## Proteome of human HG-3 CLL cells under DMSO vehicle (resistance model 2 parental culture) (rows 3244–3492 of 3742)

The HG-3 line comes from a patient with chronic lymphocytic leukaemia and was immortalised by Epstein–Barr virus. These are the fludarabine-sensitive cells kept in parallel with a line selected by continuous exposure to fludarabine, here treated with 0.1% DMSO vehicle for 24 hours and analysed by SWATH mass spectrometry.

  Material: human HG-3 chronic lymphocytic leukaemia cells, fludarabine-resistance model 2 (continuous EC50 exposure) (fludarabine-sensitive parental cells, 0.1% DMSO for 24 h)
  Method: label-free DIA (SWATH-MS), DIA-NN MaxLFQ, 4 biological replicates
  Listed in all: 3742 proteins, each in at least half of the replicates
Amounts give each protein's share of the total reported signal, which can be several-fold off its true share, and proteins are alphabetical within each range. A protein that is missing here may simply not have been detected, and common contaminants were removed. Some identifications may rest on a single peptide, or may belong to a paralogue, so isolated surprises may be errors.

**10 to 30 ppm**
Peroxisomal acyl-coenzyme A oxidase 1 (ACOX1) [Q15067]; Lysosomal acid phosphatase (ACP2) [P11117]; Acylphosphatase-1 (ACYP1) [P07311]; Acireductone dioxygenase (ADI1) [Q9BV57]; Adipose-secreted signaling protein (ADISSP) [Q9GZN8]; Aftiphilin (AFTPH) [Q6ULP2]; S-adenosylhomocysteine hydrolase-like protein 1 (AHCYL1) [O43865]; Aflatoxin B1 aldehyde reductase member 2 (AKR7A2) [O43488]; RAC-alpha serine/threonine-protein kinase (AKT1) [P31749]; Proline-rich AKT1 substrate 1 (AKT1S1) [Q96B36]; Chitobiosyldiphosphodolichol beta-mannosyltransferase (ALG1) [Q9BT22]; Dolichyl pyrophosphate Glc1Man9GlcNAc2 alpha-1,3-glucosyltransferase (ALG8) [Q9BVK2]; Serine/threonine-protein phosphatase 6 regulatory ankyrin repeat subunit A (ANKRD28) [O15084]; Acidic leucine-rich nuclear phosphoprotein 32 family member A (ANP32A) [P39687]; DNA dC->dU-editing enzyme APOBEC-3G (APOBEC3G) [Q9HC16]; Serine/threonine-protein kinase A-Raf (ARAF) [P10398]; E3 ubiquitin-protein ligase ARIH2 (ARIH2) [O95376]; ADP-ribosylation factor-like protein 6-interacting protein 4 (ARL6IP4) [Q66PJ3]; Beta-arrestin-2 (ARRB2) [P32121]; Histone chaperone ASF1A (ASF1A) [Q9Y294]; Autophagy protein 5 (ATG5) [Q9H1Y0]; Atlastin-2 (ATL2) [Q8NHH9]; V-type proton ATPase subunit F (ATP6V1F) [Q16864]; Phospholipid-transporting ATPase IA (ATP8A1) [Q9Y2Q0]; ATP synthase mitochondrial F1 complex assembly factor 1 (ATPAF1) [Q5TC12]; Galactosylgalactosylxylosylprotein 3-beta-glucuronosyltransferase 3 (B3GAT3) [O94766]; BAG family molecular chaperone regulator 1 (BAG1) [Q99933]; BAG family molecular chaperone regulator 5 (BAG5) [Q9UL15]; Ashwin (C2orf49) [Q9BVC5]; Uncharacterized protein C3orf38 (C3orf38) [Q5JPI3].
E3 ubiquitin-protein ligase CBL-B (CBLB) [Q13191]; 3-oxoacyl-[acyl-carrier-protein] reductase (CBR4) [Q8N4T8]; Cyclin-H (CCNH) [P51946]; Cyclin-T1 (CCNT1) [O60563]; C-C chemokine receptor type 7 (CCR7) [P32248]; CD81 antigen (CD81) [P60033]; Cyclin-dependent kinase 13 (CDK13) [Q14004]; Cyclin-dependent kinase 4 (CDK4) [P11802]; Cyclin-dependent kinase 7 (CDK7) [P50613]; Chromodomain Y-like protein (CDYL) [Q9Y232]; Cilia- and flagella-associated protein 298 (CFAP298) [P57076]; Craniofacial development protein 1 (CFDP1) [Q9UEE9]; Choline/ethanolamine kinase (CHKB) [Q9Y259]; Charged multivesicular body protein 6 (CHMP6) [Q96FZ7]; Protein Churchill (CHURC1) [Q8WUH1]; CLIP-associating protein 2 (CLASP2) [O75122]; Dual specificity protein kinase CLK3 (CLK3) [P49761]; Clathrin light chain A (CLTA) [P09496]; CCR4-NOT transcription complex subunit 4 (CNOT4) [O95628]; 2',3'-cyclic-nucleotide 3'-phosphodiesterase (CNP) [P09543]; COMM domain-containing protein 9 (COMMD9) [Q9P000]; COP9 signalosome complex subunit 7b (COPS7B) [Q9H9Q2]; Cleavage stimulation factor subunit 2 tau variant (CSTF2T) [Q9H0L4]; Spliceosome-associated protein CWC15 homolog (CWC15) [Q9P013]; Plasma membrane ascorbate-dependent reductase CYBRD1 (CYBRD1) [Q53TN4]; mRNA-decapping enzyme 1A (DCP1A) [Q9NPI6]; Probable ATP-dependent RNA helicase DDX59 (DDX59) [Q5T1V6]; DENN domain-containing protein 4C (DENND4C) [Q5VZ89]; Microprocessor complex subunit DGCR8 (DGCR8) [Q8WYQ5]; Diacylglycerol kinase epsilon (DGKE) [P52429].
Diacylglycerol kinase zeta (DGKZ) [Q13574]; Disks large-associated protein 4 (DLGAP4) [Q9Y2H0]; ATP synthase subunit s, mitochondrial (DMAC2L) [Q99766]; DNL-type zinc finger protein (DNLZ) [Q5SXM8]; Docking protein 3 (DOK3) [Q7L591]; 2-(3-amino-3-carboxypropyl)histidine synthase subunit 2 (DPH2) [Q9BQC3]; Dual specificity protein phosphatase 23 (DUSP23) [Q9BVJ7]; Nondiscriminating glutamyl-tRNA synthetase EARS2, mitochondrial (EARS2) [Q5JPH6]; ER degradation-enhancing alpha-mannosidase-like protein 1 (EDEM1) [Q92611]; Histone-lysine N-methyltransferase EHMT1 (EHMT1) [Q9H9B1]; EARP and GARP complex-interacting protein 1 (EIPR1) [Q53HC9]; ETS-related transcription factor Elf-2 (ELF2) [Q15723]; ELMO domain-containing protein 2 (ELMOD2) [Q8IZ81]; Endonuclease G, mitochondrial (ENDOG) [Q14249]; Exocyst complex component 4 (EXOC4) [Q96A65]; FAS-associated death domain protein (FADD) [Q13158]; FAST kinase domain-containing protein 1, mitochondrial (FASTKD1) [Q53R41]; F-box/LRR-repeat protein 18 (FBXL18) [Q96ME1]; F-box only protein 4 (FBXO4) [Q9UKT5]; F-box/WD repeat-containing protein 11 (FBXW11) [Q9UKB1]; F-BAR domain only protein 1 (FCHO1) [O14526]; FHF complex subunit HOOK interacting protein 2A (FHIP2A) [Q5W0V3]; Formin-binding protein 4 (FNBP4) [Q8N3X1]; Neutral alpha-glucosidase C (GANC) [Q8TET4]; GTPase-activating protein and VPS9 domain-containing protein 1 (GAPVD1) [Q14C86]; Geranylgeranyl pyrophosphate synthase (GGPS1) [O95749]; Glucocorticoid modulatory element-binding protein 2 (GMEB2) [Q9UKD1]; Nucleolar GTP-binding protein 2 (GNL2) [Q13823]; G-protein coupled receptor 183 (GPR183) [P32249]; G protein-coupled receptor kinase 6 (GRK6) [P43250].
General transcription factor IIH subunit 4 (GTF2H4) [Q92759]; Putative GTP-binding protein 6 (GTPBP6) [O43824]; Translation factor GUF1, mitochondrial (GUF1) [Q8N442]; 3-hydroxyanthranilate 3,4-dioxygenase (HAAO) [P46952]; 2-hydroxyacyl-CoA lyase 1 (HACL1) [Q9UJ83]; Histone deacetylase 3 (HDAC3) [O15379]; Haloacid dehalogenase-like hydrolase domain-containing protein 3 (HDHD3) [Q9BSH5]; HEAT repeat-containing protein 3 (HEATR3) [Q7Z4Q2]; E3 ubiquitin-protein ligase HECTD1 (HECTD1) [Q9ULT8]; Protein HEXIM1 (HEXIM1) [O94992]; High mobility group protein 20A (HMG20A) [Q9NP66]; Protein Hook homolog 3 (HOOK3) [Q86VS8]; Estradiol 17-beta-dehydrogenase 11 (HSD17B11) [Q8NBQ5]; Intercellular adhesion molecule 2 (ICAM2) [P13598]; Immunoglobulin superfamily member 8 (IGSF8) [Q969P0]; Inhibitor of nuclear factor kappa-B kinase subunit beta (IKBKB) [O14920]; Integrator complex subunit 3 (INTS3) [Q68E01]; Integrator complex subunit 4 (INTS4) [Q96HW7]; Integrator complex subunit 9 (INTS9) [Q9NV88]; Importin-11 (IPO11) [Q9UI26]; IQ motif and SEC7 domain-containing protein 1 (IQSEC1) [Q6DN90]; Interferon regulatory factor 9 (IRF9) [Q00978]; Lysine-specific histone demethylase 2 (KDM1B) [Q8NB78]; Kinesin-like protein KIF21A (KIF21A) [Q7Z4S6]; Kinesin-like protein KIF22 (KIF22) [Q14807]; Kinesin-like protein KIF3A (KIF3A) [Q9Y496]; Kinesin light chain 2 (KLC2) [Q9H0B6]; Kinesin light chain 4 (KLC4) [Q9NSK0]; GTPase KRas (KRAS) [P01116]; U6 snRNA-associated Sm-like protein LSm1 (LSM1) [O15116].
E3 ubiquitin-protein transferase MAEA (MAEA) [Q7L5Y9]; Mitogen-activated protein kinase 8 (MAPK8) [P45983]; MAP kinase-activated protein kinase 2 (MAPKAPK2) [P49137]; Mitochondrial antiviral-signaling protein (MAVS) [Q7Z434]; Induced myeloid leukemia cell differentiation protein Mcl-1 (MCL1) [Q07820]; Mediator of RNA polymerase II transcription subunit 16 (MED16) [Q9Y2X0]; Mediator of RNA polymerase II transcription subunit 28 (MED28) [Q9H204]; Mediator of RNA polymerase II transcription subunit 29 (MED29) [Q9NX70]; Menin (MEN1) [O00255]; tRNA (guanine-N(7)-)-methyltransferase (METTL1) [Q9UBP6]; Microsomal glutathione S-transferase 2 (MGST2) [Q99735]; Mesoderm induction early response protein 1 (MIER1) [Q8N108]; MIT domain-containing protein 1 (MITD1) [Q8WV92]; Target of rapamycin complex subunit LST8 (MLST8) [Q9BVC4]; MORC family CW-type zinc finger protein 3 (MORC3) [Q14149]; Mortality factor 4-like protein 1 (MORF4L1) [Q9UBU8]; Mitochondrial pyruvate carrier 2 (MPC2) [O95563]; Myelin protein zero-like protein 1 (MPZL1) [O95297]; Large ribosomal subunit protein uL1m (MRPL1) [Q9BYD6]; Large ribosomal subunit protein bL28m (MRPL28) [Q13084]; Large ribosomal subunit protein mL65 (MRPS30) [Q9NP92]; Small ribosomal subunit protein mS31 (MRPS31) [Q92665]; Protein misato homolog 1 (MSTO1) [Q9BUK6]; Phosphatidylinositol-3,5-bisphosphate 3-phosphatase MTMR6 (MTMR6) [Q9Y217]; Myeloid differentiation primary response protein MyD88 (MYD88) [Q99836]; ATP-dependent (S)-NAD(P)H-hydrate dehydratase (NAXD) [Q8IW45]; Nuclear receptor coactivator 6 (NCOA6) [Q14686]; NADH dehydrogenase [ubiquinone] 1 alpha subcomplex subunit 12 (NDUFA12) [Q9UI09]; NADH dehydrogenase [ubiquinone] 1 alpha subcomplex subunit 3 (NDUFA3) [O95167]; Nuclear factor related to kappa-B-binding protein (NFRKB) [Q6P4R8].
Nuclear transcription factor Y subunit beta (NFYB) [P25208]; Nischarin (NISCH) [Q9Y2I1]; NK-tumor recognition protein (NKTR) [P30414]; 5'(3')-deoxyribonucleotidase, cytosolic type (NT5C) [Q8TCD5]; Iron-sulfur cluster transfer protein NUBPL (NUBPL) [Q8TB37]; Oxidized purine nucleoside triphosphate hydrolase (NUDT1) [P36639]; Nuclear valosin-containing protein-like (NVL) [O15381]; Prolyl 3-hydroxylase OGFOD1 (OGFOD1) [Q8N543]; Origin recognition complex subunit 4 (ORC4) [O43929]; Pantothenate kinase 2, mitochondrial (PANK2) [Q9BZ23]; Protein mono-ADP-ribosyltransferase PARP12 (PARP12) [Q9H0J9]; Peptide deformylase, mitochondrial (PDF) [Q9HBH1]; All trans-polyprenyl-diphosphate synthase PDSS2 (PDSS2) [Q86YH6]; Phosphatase and actin regulator 4 (PHACTR4) [Q8IZ21]; Polyhomeotic-like protein 3 (PHC3) [Q8NDX5]; 5-phosphohydroxy-L-lysine phospho-lyase (PHYKPL) [Q8IUZ5]; E3 SUMO-protein ligase PIAS1 (PIAS1) [O75925]; Phosphatidylinositol 3-kinase regulatory subunit beta (PIK3R2) [O00459]; Membrane-associated phosphatidylinositol transfer protein 1 (PITPNM1) [O00562]; Inactive phospholipase C-like protein 2 (PLCL2) [Q9UPR0]; Xaa-Arg dipeptidase (PM20D2) [Q8IYS1]; DNA polymerase alpha catalytic subunit (POLA1) [P09884]; Phosphopantothenoylcysteine decarboxylase (PPCDC) [Q96CD2]; Protoporphyrinogen oxidase (PPOX) [P50336]; Serine/threonine-protein phosphatase 1 regulatory subunit 10 (PPP1R10) [Q96QC0]; Serine/threonine-protein phosphatase 4 regulatory subunit 1 (PPP4R1) [Q8TF05]; Inactive tyrosine-protein kinase PRAG1 (PRAG1) [Q86YV5]; Protein PRRC2B (PRRC2B) [Q5JSZ5]; N-acetyltaurine hydrolase (PTER) [Q96BW5]; Receptor-type tyrosine-protein phosphatase epsilon (PTPRE) [P23469].
Apoptosis-associated speck-like protein containing a CARD (PYCARD) [Q9ULZ3]; Queuosine 5'-phosphate N-glycosylase/hydrolase (QNG1) [Q5T6V5]; Helicase ARIP4 (RAD54L2) [Q9Y4B4]; Rap guanine nucleotide exchange factor 6 (RAPGEF6) [Q8TEU7]; Probable arginine--tRNA ligase, mitochondrial (RARS2) [Q5T160]; RNA-binding protein 5 (RBM5) [P52756]; RNA binding motif protein, X-linked-like-1 (RBMXL1) [Q96E39]; Retinol dehydrogenase 13 (RDH13) [Q8NBN7]; All-trans-retinol 13,14-reductase (RETSAT) [Q6NUM9]; E3 ubiquitin-protein ligase rififylin (RFFL) [Q8WZ73]; Guanine nucleotide exchange factor subunit RIC1 (RIC1) [Q4ADV7]; RAB7A-interacting MON1-CCZ1 complex subunit 1 (RIMOC1) [A6NDU8]; Serine/threonine-protein kinase RIO2 (RIOK2) [Q9BVS4]; E3 ubiquitin-protein ligase RNF25 (RNF25) [Q96BH1]; RNA polymerase II-associated protein 1 (RPAP1) [Q9BWH6]; Ribosomal RNA-processing protein 7 homolog A (RRP7A) [Q9Y3A4]; Sterile alpha motif domain-containing protein 1 (SAMD1) [Q6SPF0]; Histone deacetylase complex subunit SAP130 (SAP130) [Q9H0E3]; SR-related and CTD-associated factor 4 (SCAF4) [O95104]; Protein SCO2 homolog, mitochondrial (SCO2) [O43819]; Syntenin-1 (SDCBP) [O00560]; Semaphorin-4A (SEMA4A) [Q9H3S1]; SH3 domain-binding glutamic acid-rich-like protein 3 (SH3BGRL3) [Q9H299]; Solute carrier family 15 member 4 (SLC15A4) [Q8N697]; Solute carrier family 23 member 2 (SLC23A2) [Q9UGH3]; Mitochondrial thiamine pyrophosphate carrier (SLC25A19) [Q9HC21]; Adenosine 3'-phospho 5'-phosphosulfate transporter 1 (SLC35B2) [Q8TB61]; Structural maintenance of chromosomes protein 6 (SMC6) [Q96SB8]; Snurportin-1 (SNUPN) [O95149]; Spindlin-1 (SPIN1) [Q9Y657].
Sepiapterin reductase (SPR) [P35270]; S1 RNA-binding domain-containing protein 1 (SRBD1) [Q8N5C6]; Serine/threonine-protein kinase 17B (STK17B) [O94768]; Serine/threonine-protein kinase 38 (STK38) [Q15208]; Striatin-4 (STRN4) [Q9NRL3]; THO complex subunit 5 (THOC5) [Q13769]; Mitochondrial import inner membrane translocase subunit Tim10 (TIMM10) [P62072]; Transducin-like enhancer protein 3 (TLE3) [Q04726]; TLE family member 5 (TLE5) [Q08117]; Transmembrane emp24 domain-containing protein 1 (TMED1) [Q13445]; Transmembrane protein 126A (TMEM126A) [Q9H061]; Transmembrane protein 177 (TMEM177) [Q53S58]; Transmembrane protein 70, mitochondrial (TMEM70) [Q9BUB7]; 182 kDa tankyrase-1-binding protein (TNKS1BP1) [Q9C0C2]; Torsin-3A (TOR3A) [Q9H497]; TRAF3-interacting JNK-activating modulator (TRAF3IP3) [Q9Y228]; Three-prime repair exonuclease 1 (TREX1) [Q9NSU2]; Tripartite motif-containing protein 3 (TRIM3) [O75382]; tRNA (guanine(37)-N(1))-methyltransferase (TRMT5) [Q32P41]; Gamma-tubulin complex component 3 (TUBGCP3) [Q96CW5]; Twisted gastrulation protein homolog 1 (TWSG1) [Q9GZX9]; Gamma-taxilin (TXLNG) [Q9NUQ3]; Ubiquitin domain-containing protein UBFD1 (UBFD1) [O14562]; Ubinuclein-1 (UBN1) [Q9NPG3]; UBX domain-containing protein 6 (UBXN6) [Q9BZV1]; Cytochrome b-c1 complex subunit 8 (UQCRQ) [O14949]; Ubiquitin carboxyl-terminal hydrolase 11 (USP11) [P51784]; Vacuolar protein sorting-associated protein 26C (VPS26C) [O14972]; Serine/threonine-protein kinase VRK1 (VRK1) [Q99986]; WD repeat-containing protein 26 (WDR26) [Q9H7D7].
WD repeat-containing protein 48 (WDR48) [Q8TAF3]; Protein Wiz (WIZ) [O95785]; Transcriptional repressor protein YY1 (YY1) [P25490]; Tyrosine-protein kinase ZAP-70 (ZAP70) [P43403]; E3 SUMO-protein ligase ZBED1 (ZBED1) [O96006]; Zinc finger CCCH domain-containing protein 18 (ZC3H18) [Q86VM9]; Zinc fingers and homeoboxes protein 2 (ZHX2) [Q9Y6X8]; Zinc finger MYM-type protein 1 (ZMYM1) [Q5SVZ6]; Zinc finger protein 592 (ZNF592) [Q92610].